Title: Elongation factor P, putative, expressed (LOC_Os11g02450), Oryza sativa

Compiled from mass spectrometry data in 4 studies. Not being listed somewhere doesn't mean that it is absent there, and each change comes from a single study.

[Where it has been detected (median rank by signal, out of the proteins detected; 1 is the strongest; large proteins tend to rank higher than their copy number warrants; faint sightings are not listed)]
- leaf (Oryza sativa with Magnaporthe oryzae): no. 160 of 2300 (1 study)
- leaf: no. 320 of 2900 (3 studies, 140 to 680)
- leaf (Oryza sativa with Schizotetranychus oryzae): no. 320 of 510 (1 study)
- shoot: no. 1100 of 4300 (1 study)
- shoot (Oryza sativa with Rhizoctonia solani): no. 1100 of 4300 (1 study)